== Caenorhabditis elegans fask-1 (RAP domain-containing protein) ==

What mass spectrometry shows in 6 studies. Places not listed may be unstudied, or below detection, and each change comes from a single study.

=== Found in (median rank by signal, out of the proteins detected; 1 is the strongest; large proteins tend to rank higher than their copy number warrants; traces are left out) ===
* whole organism | #2800 of 4400 (2 studies, 2000 to 3600)
* whole animal | #3100 of 5000 (3 studies, 2900 to 3200)

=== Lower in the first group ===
* insoluble protein aggregates from Caenorhabditis elegans; day 6 vs day 0, wild type: 1.9× (n=3)